== Pacrgl, PACRG-like protein, Mus musculus [Q9D3X5] ==

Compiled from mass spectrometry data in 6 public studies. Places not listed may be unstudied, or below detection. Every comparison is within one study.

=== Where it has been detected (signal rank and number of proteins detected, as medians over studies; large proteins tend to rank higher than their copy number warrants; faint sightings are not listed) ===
- round spermatids; #2700 of 7000 (1 study)
- spermatocytes; #4100 of 7000 (1 study)
- spermatogonia; #4600 of 7300 (1 study)
- testis; #4900 of 8400 (1 study)

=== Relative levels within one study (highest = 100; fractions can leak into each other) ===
- blastocyst 100, MII oocytes 54, late 1-cell embryo 37, late 2-cell embryo 28, down to 8-cell embryo 13

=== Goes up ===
- zygotene vs leptotene spermatocytes [sorted male germ cells from mouse testis]: 1.6x (n=3)

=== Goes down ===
- 8-cell embryo vs 4-cell embryo [mouse oocytes and preimplantation embryos]: 1.7x (n=3)
- NMDA-induced chemical LTD vs untreated [primary cortical neurons cultured from E16.5 C57BL/6 mouse embryos]: 1.6x (n=4)
- NHWD870 (4 mg/kg, 3 weeks) vs untreated [testis of six-week-old male C57 mice]: 1.4x (n=3)

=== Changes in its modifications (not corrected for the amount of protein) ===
- S43 phosphorylation (Q9D3X5): Ybx1 shRNA knockdown vs non-targeting shRNA [mouse Ba/F3 pro-B cells expressing JAK2 V617F]: quantified only in shNT control (n=4)